At3g26700 non-specific serine/threonine protein kinase, Arabidopsis thaliana

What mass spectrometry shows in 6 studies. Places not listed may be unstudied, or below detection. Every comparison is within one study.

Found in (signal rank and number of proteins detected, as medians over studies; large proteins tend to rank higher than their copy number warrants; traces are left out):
  leaf trichomes: rank 530 of 940 (1 study)
  whole plant: rank 2400 of 7700 (2 studies, 1800 to 2900)
  seed: rank 4500 of 7800 (1 study)

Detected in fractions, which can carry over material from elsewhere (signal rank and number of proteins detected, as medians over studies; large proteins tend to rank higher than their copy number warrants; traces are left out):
  root, plasma membrane: rank 1200 of 4800 (1 study)

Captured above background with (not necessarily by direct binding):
  TurboID-ROP6 pull-down vs TurboID-YFP alone, both mock-treated, in streptavidin pull-downs from 7-day-old Arabidopsis thaliana seedlings expressing TurboID-Venus-ROP6 vs streptavidin pull-downs from 7-day-old Arabidopsis thaliana seedlings expressing TurboID-YFP: quantified only in ROP6 mock (n=3)